## Rattus norvegicus Tjap1 Tight junction associated protein 1

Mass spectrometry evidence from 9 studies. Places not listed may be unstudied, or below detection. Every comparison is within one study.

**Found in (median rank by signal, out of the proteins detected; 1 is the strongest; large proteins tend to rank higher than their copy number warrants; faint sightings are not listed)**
kidney | no. 2800 of 7600 (2 studies, 1000 to 4600)
INS-1E cells | no. 4100 of 10000 (1 study)
cardiomyocytes | no. 2700 of 4000 (1 study)
heart primordium | no. 3700 of 7200 (1 study)
bone marrow mesenchymal stromal cells | no. 4100 of 7300 (1 study)
primitive heart tube | no. 4400 of 7100 (1 study)

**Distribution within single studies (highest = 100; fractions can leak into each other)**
fractions of INS-1E cells: cytoplasm 100, whole 38, nucleus 28, membranes 24

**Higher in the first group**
3 days of differentiation vs undifferentiated myoblasts — membrane-enriched fraction of rat L6 myoblast cell line differentiated into myotubes — 1.6-fold (n=3)
7-day myotubes vs undifferentiated myoblasts — membrane-enriched fraction of rat L6 myoblast cell line differentiated into myotubes — 1.5-fold (n=3)

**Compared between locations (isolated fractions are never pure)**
cytoplasm vs total lysate — Rattus norvegicus INS-1E cells — 1.8-fold higher (n=3)
membrane fraction vs total lysate — Rattus norvegicus INS-1E cells — 1.9-fold lower (n=3)

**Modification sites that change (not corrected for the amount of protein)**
S204 phosphorylation (D3ZU31): hyperosmotic stress vs untreated — differentiated rat L6 myotubes — 3.2-fold higher (n=3)
S334 phosphorylation (D3ZU31): thapsigargin vs untreated — differentiated rat L6 myotubes — 5.5-fold lower (n=4)
S497 phosphorylation (D3ZU31): cyclosporine A (3 days) vs saline vehicle — kidney of Wistar rats — 1.6-fold higher (n=4)